PADG_11982, Vacuolar protein sorting-associated protein 1 in Paracoccidioides brasiliensis

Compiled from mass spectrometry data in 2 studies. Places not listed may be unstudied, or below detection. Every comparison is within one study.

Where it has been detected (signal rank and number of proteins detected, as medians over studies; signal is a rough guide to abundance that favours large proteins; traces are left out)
cultured cells	#590 of 1800 (1 study)
yeast cells	#640 of 1200 (1 study)

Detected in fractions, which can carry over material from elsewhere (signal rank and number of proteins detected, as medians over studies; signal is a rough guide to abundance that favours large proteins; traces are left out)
cultured cells, extracellular vesicles	#140 of 660 (1 study)